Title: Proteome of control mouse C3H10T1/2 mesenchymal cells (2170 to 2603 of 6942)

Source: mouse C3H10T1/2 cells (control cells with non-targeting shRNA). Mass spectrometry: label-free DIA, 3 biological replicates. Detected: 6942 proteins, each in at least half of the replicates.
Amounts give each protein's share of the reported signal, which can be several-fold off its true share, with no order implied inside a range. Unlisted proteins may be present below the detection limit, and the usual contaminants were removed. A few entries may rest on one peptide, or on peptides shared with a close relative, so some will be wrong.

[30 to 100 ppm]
Aatf (Protein AATF); Abcc1 (Multidrug resistance-associated protein 1); Abcd3 (ATP-binding cassette sub-family D member 3); Abcf3 (ATP-binding cassette sub-family F member 3); Ablim1 (Actin-binding LIM protein 1); Acbd3 (Golgi resident protein GCP60); Acy1 (Aminoacylase-1); Adpgk (ADP-dependent glucokinase); Adrm1 (Proteasomal ubiquitin receptor ADRM1); Agpat1 (1-acyl-sn-glycerol-3-phosphate acyltransferase alpha); Agpat3 (1-acyl-sn-glycerol-3-phosphate acyltransferase gamma); Ahctf1 (Protein ELYS); Ahsa2 (Activator of 90 kDa heat shock protein ATPase homolog 2); Akap12 (A-kinase anchor protein 12); Akap8 (A-kinase anchor protein 8); Akap9 (A-kinase anchor protein 9); Akr7a2 (Aflatoxin B1 aldehyde reductase member 2); Anapc2 (Anaphase-promoting complex subunit 2); Ap1g1 (AP-1 complex subunit gamma-1); Aqr (RNA helicase aquarius); Arhgef18 (Rho guanine nucleotide exchange factor 18); Arl2bp (ADP-ribosylation factor-like protein 2-binding protein); Armc1 (Armadillo repeat-containing protein 1); Asb6 (Ankyrin repeat and SOCS box protein 6); Ascc3 (Activating signal cointegrator 1 complex subunit 3); Atf7ip (Activating transcription factor 7-interacting protein 1); Atl2 (Atlastin-2); Atp6ap1 (V-type proton ATPase subunit S1); Atp6v1g1 (V-type proton ATPase subunit G 1).
Atp9a (Probable phospholipid-transporting ATPase IIA); Atxn2 (Ataxin-2); Bad (Bcl2-associated agonist of cell death); Bag1 (BAG family molecular chaperone regulator 1); Baz1a (Bromodomain adjacent to zinc finger domain protein 1A); Bicd2 (Protein bicaudal D homolog 2); Bola1 (BolA-like protein 1); Cbfb (Core-binding factor subunit beta); Ccdc22 (Coiled-coil domain-containing protein 22); Ccdc43 (Coiled-coil domain-containing protein 43); Ccnd1 (G1/S-specific cyclin-D1); Cd109 (CD109 antigen); Cdc40 (Pre-mRNA-processing factor 17); Cdc73 (Parafibromin); Cdk2 (Cyclin-dependent kinase 2); Cdk5 (Cyclin-dependent kinase 5); Cdk6 (Cyclin-dependent kinase 6); Celf1 (CUGBP Elav-like family member 1); Champ1 (Chromosome alignment-maintaining phosphoprotein 1); Chd1 (Chromodomain-helicase-DNA-binding protein 1); Cks2 (Cyclin-dependent kinases regulatory subunit 2); Clpx (ATP-dependent clpX-like chaperone, mitochondrial); Cltb (Clathrin light chain B); Cnrip1 (CB1 cannabinoid receptor-interacting protein 1); Coa7 (Cytochrome c oxidase assembly factor 7); Coasy (Bifunctional coenzyme A synthase); Cog3 (Conserved oligomeric Golgi complex subunit 3); Colec12 (Collectin-12); Commd2 (COMM domain-containing protein 2).
Commd3 (COMM domain-containing protein 3); Commd7 (COMM domain-containing protein 7); Commd9 (COMM domain-containing protein 9); Cops3 (COP9 signalosome complex subunit 3); Cops6 (COP9 signalosome complex subunit 6); Copz2 (Coatomer subunit zeta-2); Coq7 (NADPH-dependent 3-demethoxyubiquinone 3-hydroxylase, mitochondrial); Cpt2 (Carnitine O-palmitoyltransferase 2, mitochondrial); Crip2 (Cysteine-rich protein 2); Cryz (Quinone oxidoreductase); Cryzl1 (Quinone oxidoreductase-like protein 1); Csnk1a1 (Casein kinase I isoform alpha); Cspg4 (Chondroitin sulfate proteoglycan 4); Ctbp1 (C-terminal-binding protein 1); Ctnna2 (Catenin alpha-2); Ctnnb1 (Catenin beta-1); Cul4a (Cullin-4A); Cybc1 (Cytochrome b-245 chaperone 1); Cyc1 (Cytochrome c1, heme protein, mitochondrial); Dapk3 (Death-associated protein kinase 3); Dars2 (Aspartate--tRNA ligase, mitochondrial); Dbi (Acyl-CoA-binding protein); Dbr1 (Lariat debranching enzyme); Ddx50 (ATP-dependent RNA helicase DDX50); Ddx51 (ATP-dependent RNA helicase DDX51); Degs1 (Sphingolipid delta(4)-desaturase DES1); Denr (Density-regulated protein); Dhcr24 (Delta(24)-sterol reductase); Dhfr (Dihydrofolate reductase).
Dhx29 (ATP-dependent RNA helicase DHX29); Dhx36 (ATP-dependent DNA/RNA helicase DHX36); Dnaaf10 (Dynein axonemal assembly factor 10); Dnajc19 (Mitochondrial import inner membrane translocase subunit TIM14); Dock1 (Dedicator of cytokinesis protein 1); Dok1 (Docking protein 1); Dph6 (Diphthine--ammonia ligase); Dst (Dystonin); Dysf (Dysferlin); Ece1 (Endothelin-converting enzyme 1); Eef1akmt1 (EEF1A lysine methyltransferase 1); Eefsec (Selenocysteine-specific elongation factor); Eif4g3 (Eukaryotic translation initiation factor 4 gamma 3); Elmo2 (Engulfment and cell motility protein 2); Emc7 (Endoplasmic reticulum membrane protein complex subunit 7); Endod1 (Endonuclease domain-containing 1 protein); Epb41/Epb41l3/Epb41l1 (Protein 4.1); Eps15l1 (Epidermal growth factor receptor substrate 15-like 1); Ercc6l (DNA excision repair protein ERCC-6-like); Esf1 (ESF1 homolog); Ewsr1 (RNA-binding protein EWS); Exoc4 (Exocyst complex component 4); Eya3 (Protein phosphatase EYA3); Fahd1 (Oxaloacetate tautomerase FAHD1, mitochondrial); Fam114a2 (Protein FAM114A2); Fam120b (Constitutive coactivator of peroxisome proliferator-activated receptor gamma); Fam210a (Protein FAM210A); Fam3c (Protein FAM3C); Far1 (Fatty acyl-CoA reductase 1).
Fblim1 (Filamin-binding LIM protein 1); Fdxr (NADPH:adrenodoxin oxidoreductase, mitochondrial); Fkbp5 (Peptidyl-prolyl cis-trans isomerase FKBP5); Fndc3a (Fibronectin type-III domain-containing protein 3A); Fus (RNA-binding protein FUS); Gaa (Lysosomal alpha-glucosidase); Galc (Galactocerebrosidase); Galk2 (N-acetylgalactosamine kinase); Galnt2 (Polypeptide N-acetylgalactosaminyltransferase 2); Galnt7 (N-acetylgalactosaminyltransferase 7); Gatad2b (Transcriptional repressor p66-beta); Gbe1 (1,4-alpha-glucan-branching enzyme); Gcdh (Glutaryl-CoA dehydrogenase, mitochondrial); Gda (Guanine deaminase); Gemin5 (Gem-associated protein 5); Ggps1 (Geranylgeranyl pyrophosphate synthase); Gigyf2 (GRB10-interacting GYF protein 2); Gipc1/Gipc3 (PDZ domain-containing protein GIPC1); Glmn (Glomulin); Glyr1 (Cytokine-like nuclear factor N-PAC); Gmppa (Mannose-1-phosphate guanylyltransferase regulatory subunit alpha); Golga2 (Golgin subfamily A member 2); Golim4 (Golgi integral membrane protein 4); Gosr2 (Golgi SNAP receptor complex member 2); Gpaa1 (GPI-anchor transamidase component GPAA1); Gpd1l (Glycerol-3-phosphate dehydrogenase 1-like protein); Gstz1 (Maleylacetoacetate isomerase); Gtf2b (Transcription initiation factor IIB); Gtpbp1 (GTP-binding protein 1).
H3-5/H3c1/H3c2/… (Histone H3.3C); Hacd3 (Very-long-chain (3R)-3-hydroxyacyl-CoA dehydratase 3); Hbs1l (HBS1-like protein); Hectd3 (E3 ubiquitin-protein ligase HECTD3); Herc2 (E3 ubiquitin-protein ligase HERC2); Herc4 (Probable E3 ubiquitin-protein ligase HERC4); Hgh1 (Protein HGH1 homolog); Hibch (3-hydroxyisobutyryl-CoA hydrolase, mitochondrial); Hint2 (Adenosine 5'-monophosphoramidase HINT2); Hmgb3 (High mobility group protein B3); Hook3 (Protein Hook homolog 3); Hs2st1 (Heparan sulfate 2-O-sulfotransferase 1); Hsd17b11 (Estradiol 17-beta-dehydrogenase 11); Hspa2 (Heat shock-related 70 kDa protein 2); Hspbap1 (HSPB1-associated protein 1); Ifi44 (Interferon-induced protein 44); Ifrd1 (Interferon-related developmental regulator 1); Impdh1 (Inosine-5'-monophosphate dehydrogenase 1); Inppl1 (Phosphatidylinositol 3,4,5-trisphosphate 5-phosphatase 2); Ints11 (Integrator complex subunit 11); Iqsec1 (IQ motif and SEC7 domain-containing protein 1); Irf2bpl (Probable E3 ubiquitin-protein ligase IRF2BPL); Irf3 (Interferon regulatory factor 3); Irf9 (Interferon regulatory factor 9); Itch (E3 ubiquitin-protein ligase Itchy); Itpr2 (Inositol 1,4,5-trisphosphate-gated calcium channel ITPR2); Kdelr3 (ER lumen protein-retaining receptor 3); Kif2c (Kinesin-like protein KIF2C); Kif7 (Kinesin-like protein KIF7).
Krr1 (KRR1 small subunit processome component homolog); Lemd2 (LEM domain-containing protein 2); Letm1 (Mitochondrial proton/calcium exchanger protein); Lgals3bp (Galectin-3-binding protein); Lsm14b (Protein LSM14 homolog B); Macf1 (Microtubule-actin cross-linking factor 1, isoforms 1/2/3/4); Mak16 (Protein MAK16 homolog); Map1a (Microtubule-associated protein 1A); Map1b (Microtubule-associated protein 1B); Map1s (Microtubule-associated protein 1S); Mark2 (Serine/threonine-protein kinase MARK2); Mcmbp (Mini-chromosome maintenance complex-binding protein); Mcts1 (Malignant T-cell-amplified sequence 1); Mecr (Enoyl-[acyl-carrier-protein] reductase, mitochondrial); Meis2 (Homeobox protein Meis2); Mettl13 (eEF1A lysine and N-terminal methyltransferase); Mgat1 (Alpha-1,3-mannosyl-glycoprotein 2-beta-N-acetylglucosaminyltransferase); Micall2 (MICAL-like protein 2); Mlec (Malectin); Mme (Neprilysin); Mms19 (MMS19 nucleotide excision repair protein homolog); Mnat1 (CDK-activating kinase assembly factor MAT1); Mob2 (MOB kinase activator 2); Mogs (Mannosyl-oligosaccharide glucosidase); Mon2 (Protein MON2 homolog); Morc3 (MORC family CW-type zinc finger protein 3); Mpc2 (Mitochondrial pyruvate carrier 2); Mpst (3-mercaptopyruvate sulfurtransferase); Mrpl10 (Large ribosomal subunit protein uL10m).
Mrpl15 (Large ribosomal subunit protein uL15m); Mrpl2 (Large ribosomal subunit protein uL2m); Mrpl21 (Large ribosomal subunit protein bL21m); Mrpl38 (Large ribosomal subunit protein mL38); Mrpl39 (Large ribosomal subunit protein mL39); Mrpl44 (Large ribosomal subunit protein mL44); Mrpl58 (Large ribosomal subunit protein mL62); Mrps10 (Small ribosomal subunit protein uS10m); Mrps15 (Small ribosomal subunit protein uS15m); Mrps17 (Small ribosomal subunit protein uS17m); Mrps18a (Large ribosomal subunit protein mL66); Mrps27 (Small ribosomal subunit protein mS27); Mrps7 (Small ribosomal subunit protein uS7m); Mrps9 (Small ribosomal subunit protein uS9m); Mta1 (Metastasis-associated protein MTA1); Naa20 (N-alpha-acetyltransferase 20); Naa30 (N-alpha-acetyltransferase 30); Naalad2 (N-acetylated-alpha-linked acidic dipeptidase 2); Nabp1/Nabp2 (SOSS complex subunit B2); Nat2/Nat3/Nat1 (Arylamine N-acetyltransferase 2); Nbn (Nibrin); Nceh1 (Neutral cholesterol ester hydrolase 1); Ndc1 (Nucleoporin NDC1); Ndufa11 (NADH dehydrogenase [ubiquinone] 1 alpha subcomplex subunit 11); Ndufb4 (NADH dehydrogenase [ubiquinone] 1 beta subcomplex subunit 4); Ndufs2 (NADH dehydrogenase [ubiquinone] iron-sulfur protein 2, mitochondrial); Ndufv2 (NADH dehydrogenase [ubiquinone] flavoprotein 2, mitochondrial); Ngdn (Neuroguidin); Nhlrc2 (NHL repeat-containing protein 2).
Nipbl (Nipped-B-like protein); Nln (Neurolysin, mitochondrial); Noc2l (Nucleolar complex protein 2 homolog); Nol10 (Nucleolar protein 10); Nol6 (Nucleolar protein 6); Nop9 (Nucleolar protein 9); Npepl1 (Probable aminopeptidase NPEPL1); Nqo1 (NAD(P)H dehydrogenase [quinone] 1); Nrf1 (Nuclear respiratory factor 1); Nsdhl (Sterol-4-alpha-carboxylate 3-dehydrogenase, decarboxylating); Nt5c2 (Cytosolic purine 5'-nucleotidase); Ntan1 (Protein N-terminal asparagine amidohydrolase); Ntmt1 (N-terminal Xaa-Pro-Lys N-methyltransferase 1); Nudt16l1 (Tudor-interacting repair regulator protein); Nudt2 (Bis(5'-nucleosyl)-tetraphosphatase [asymmetrical]); Nup107 (Nuclear pore complex protein Nup107); Nup188 (Nucleoporin NUP188); Nup214 (Nuclear pore complex protein Nup214); Nup35 (Nucleoporin NUP35); Nup54 (Nuclear pore complex protein Nup54); Nup58 (Nucleoporin p58/p45); Oas3 (2'-5'-oligoadenylate synthase 3); Obsl1 (Obscurin-like protein 1); Opa1 (Dynamin-like GTPase OPA1, mitochondrial); Osgep (tRNA N6-adenosine threonylcarbamoyltransferase); Oxr1 (Oxidation resistance protein 1); Palm (Paralemmin-1); Pam16 (Mitochondrial import inner membrane translocase subunit TIM16); Papola (Poly(A) polymerase alpha).
Parp10 (Protein mono-ADP-ribosyltransferase PARP10); Pcbd2 (Pterin-4-alpha-carbinolamine dehydratase 2); Pcca (Propionyl-CoA carboxylase alpha chain, mitochondrial); Pcm1 (Pericentriolar material 1 protein); Pcnt (Pericentrin); Pcolce (Procollagen C-endopeptidase enhancer 1); Pcyt2 (Ethanolamine-phosphate cytidylyltransferase); Pdcl (Phosducin-like protein); Pde6d (Retinal rod rhodopsin-sensitive cGMP 3',5'-cyclic phosphodiesterase subunit delta); Pdia5 (Protein disulfide-isomerase A5); Pdpk1 (3-phosphoinositide-dependent protein kinase 1); Pds5b (Sister chromatid cohesion protein PDS5 homolog B); Pdxp (Chronophin); Pecr (Peroxisomal trans-2-enoyl-CoA reductase); Pelo (Protein pelota homolog); Pgrmc1 (Membrane-associated progesterone receptor component 1); Pgs1 (CDP-diacylglycerol--glycerol-3-phosphate 3-phosphatidyltransferase, mitochondrial); Phax (Phosphorylated adapter RNA export protein); Pip4k2a/Pip4k2b (Phosphatidylinositol 5-phosphate 4-kinase type-2 alpha); Pir (Pirin); Plaat3 (Phospholipase A and acyltransferase 3); Plscr1 (Phospholipid scramblase 1); Plscr3 (Phospholipid scramblase 3); Pnkp (Bifunctional polynucleotide phosphatase/kinase); Poglut2 (Protein O-glucosyltransferase 2); Polr2a (DNA-directed RNA polymerase II subunit RPB1); Ppm1g (Protein phosphatase 1G); Ppp1r9b (Neurabin-2); Ppp4r3a/Ppp4r3b (Serine/threonine-protein phosphatase 4 regulatory subunit 3A).
Pqbp1 (Polyglutamine-binding protein 1); Prepl (Prolyl endopeptidase-like); Prp4k (Serine/threonine-protein kinase PRP4 homolog); Prrx1 (Paired mesoderm homeobox protein 1); Prune1 (Exopolyphosphatase PRUNE1); Psme4 (Proteasome activator complex subunit 4); Psmg3 (Proteasome assembly chaperone 3); Pten (Phosphatidylinositol 3,4,5-trisphosphate 3-phosphatase and dual-specificity protein phosphatase PTEN); Ptges2 (Prostaglandin E synthase 2); Ptgs2 (Prostaglandin G/H synthase 2); Ptpn1 (Tyrosine-protein phosphatase non-receptor type 1); Ptpn6 (Tyrosine-protein phosphatase non-receptor type 6); Ptpn9 (Tyrosine-protein phosphatase non-receptor type 9); Pus10 (tRNA pseudouridine synthase Pus10); Pwp1 (Periodic tryptophan protein 1 homolog); Pxn (Paxillin); Q6PIU9 (Uncharacterized protein FLJ45252 homolog); Q8C5K5 (Uncharacterized protein CXorf38 homolog); Q9CYI0 (Protein Njmu-R1); Qdpr (Dihydropteridine reductase); Rab3gap2 (Rab3 GTPase-activating protein non-catalytic subunit); Rasa3 (Ras GTPase-activating protein 3); Rbm26 (RNA-binding protein 26); Rfk (Riboflavin kinase); Rhot2 (Mitochondrial Rho GTPase 2); Rimoc1 (RAB7A-interacting MON1-CCZ1 complex subunit 1); Ripk1 (Receptor-interacting serine/threonine-protein kinase 1); Ripk2 (Receptor-interacting serine/threonine-protein kinase 2); Rnf126 (E3 ubiquitin-protein ligase RNF126).
Rnf181 (E3 ubiquitin-protein ligase RNF181); Rpap3 (RNA polymerase II-associated protein 3); Rpl7l1 (Large ribosomal subunit protein uL30-like 1); Rps26 (Small ribosomal subunit protein eS26); Rps6ka4 (Ribosomal protein S6 kinase alpha-4); Rragc (Ras-related GTP-binding protein C); Rrp15 (RRP15-like protein); Rrp7a (Ribosomal RNA-processing protein 7 homolog A); Rsl1d1 (Ribosomal L1 domain-containing protein 1); Rtf1 (RNA polymerase-associated protein RTF1 homolog); Scarb2 (Lysosome membrane protein 2); Scp2 (Sterol carrier protein 2); Scyl2 (SCY1-like protein 2); Sec22b (Vesicle-trafficking protein SEC22b); Septin5 (Septin-5); Sestd1 (SEC14 domain and spectrin repeat-containing protein 1); Setd3 (Actin-histidine N-methyltransferase); Sfxn1 (Sideroflexin-1); Sgcb (Beta-sarcoglycan); Sik3 (Serine/threonine-protein kinase SIK3); Skic8 (Superkiller complex protein 8); Slc1a4 (Neutral amino acid transporter A); Slc25a20 (Mitochondrial carnitine/acylcarnitine carrier protein); Slc25a22 (Mitochondrial glutamate carrier 1); Slc35b2 (Adenosine 3'-phospho 5'-phosphosulfate transporter 1); Smarca4/Smarca2 (SWI/SNF-related matrix-associated actin-dependent regulator of chromatin subfamily A member 4); Smarcd2 (SWI/SNF-related matrix-associated actin-dependent regulator of chromatin subfamily D member 2); Smtn (Smoothelin); Snapin (SNARE-associated protein Snapin).
Snrpg (Small nuclear ribonucleoprotein G); Snx27 (Sorting nexin-27); Son (Protein SON); Spag7 (Sperm-associated antigen 7); Spout1 (28S rRNA (uridine-N(3))-methyltransferase); Spp1 (Osteopontin); Sptlc2 (Serine palmitoyltransferase 2); Sqstm1 (Sequestosome-1); Srpra (Signal recognition particle receptor subunit alpha); Ssbp3/Ssbp2 (Single-stranded DNA-binding protein 3); Stag2/Stag1 (Cohesin subunit SA-2); Stambpl1 (AMSH-like protease); Stx5 (Syntaxin-5); Surf6 (Surfeit locus protein 6); Syne2 (Nesprin-2); Taco1 (Translational activator of cytochrome c oxidase 1); Tbc1d17 (TBC1 domain family member 17); Tbc1d22a (TBC1 domain family member 22A); Tbc1d23 (TBC1 domain family member 23); Tbc1d8b (TBC1 domain family member 8B); Tdrd7 (Tudor domain-containing protein 7); Ten1 (CST complex subunit TEN1); Tex264 (Testis-expressed protein 264 homolog); Tfam (Transcription factor A, mitochondrial); Tgtp2/Tgtp1 (T-cell-specific guanine nucleotide triphosphate-binding protein 2); Thada (tRNA (32-2'-O)-methyltransferase regulator THADA); Thbs1 (Thrombospondin-1); Thoc7 (THO complex subunit 7 homolog); Timm13 (Mitochondrial import inner membrane translocase subunit Tim13).
Tktl1 (Transketolase-like protein 1); Tmed1 (Transmembrane emp24 domain-containing protein 1); Tmem176b (Transmembrane protein 176B); Tnpo2 (Transportin-2); Tns2 (Tensin-2); Toe1 (Target of EGR1 protein 1); Tollip (Toll-interacting protein); Tomm5 (Mitochondrial import receptor subunit TOM5 homolog); Tor1aip2 (Torsin-1A-interacting protein 2); Tpd52 (Tumor protein D52); Trappc1 (Trafficking protein particle complex subunit 1); Trappc3 (Trafficking protein particle complex subunit 3); Trappc4 (Trafficking protein particle complex subunit 4); Trappc5 (Trafficking protein particle complex subunit 5); Trmt10c (tRNA methyltransferase 10 homolog C); Tsfm (Elongation factor Ts, mitochondrial); Tsr1 (Pre-rRNA-processing protein TSR1 homolog); Txlna (Alpha-taxilin); Ube3a (Ubiquitin-protein ligase E3A); Ube4b (Ubiquitin conjugation factor E4 B); Ubxn7 (UBX domain-containing protein 7); Uchl3/Uchl4 (Ubiquitin carboxyl-terminal hydrolase isozyme L3); Uck2 (Uridine-cytidine kinase 2); Uckl1 (Uridine-cytidine kinase-like 1); Ugt1a7 (UDP-glucuronosyltransferase 1A7); Unc119b (Protein unc-119 homolog B); Upp1 (Uridine phosphorylase 1); Uqcc1 (Ubiquinol-cytochrome c reductase complex assembly factor 1); Usp39 (Ubiquitin carboxyl-terminal hydrolase 39).
Usp4 (Ubiquitin carboxyl-terminal hydrolase 4); Vamp3 (Vesicle-associated membrane protein 3); Vamp7 (Vesicle-associated membrane protein 7); Vcpip1 (Deubiquitinating protein VCPIP1); Vkorc1l1 (Vitamin K epoxide reductase complex subunit 1-like protein 1); Vps26b (Vacuolar protein sorting-associated protein 26B); Vps29 (Vacuolar protein sorting-associated protein 29); Vps4a (Vacuolar protein sorting-associated protein 4A); Vps4b (Vacuolar protein sorting-associated protein 4B); Vps51 (Vacuolar protein sorting-associated protein 51 homolog); Wdr12 (Ribosome biogenesis protein WDR12); Wdr26 (WD repeat-containing protein 26); Wdr4 (tRNA (guanine-N(7)-)-methyltransferase non-catalytic subunit WDR4); Wdr6 (tRNA (34-2'-O)-methyltransferase regulator WDR6); Wdr81 (WD repeat-containing protein 81); Wipi2 (WD repeat domain phosphoinositide-interacting protein 2); Wtap (Pre-mRNA-splicing regulator WTAP); Xpo4 (Exportin-4); Yars2 (Tyrosine--tRNA ligase, mitochondrial); Yif1b (Protein YIF1B); Yipf4 (Protein YIPF4); Yrdc (Threonylcarbamoyl-AMP synthase); Zc3h4 (Zinc finger CCCH domain-containing protein 4); Zcchc24 (Zinc finger CCHC domain-containing protein 24); Zfr (Zinc finger RNA-binding protein); Zmpste24 (CAAX prenyl protease 1 homolog); Znf326 (DBIRD complex subunit ZNF326); Zw10 (Centromere/kinetochore protein zw10 homolog).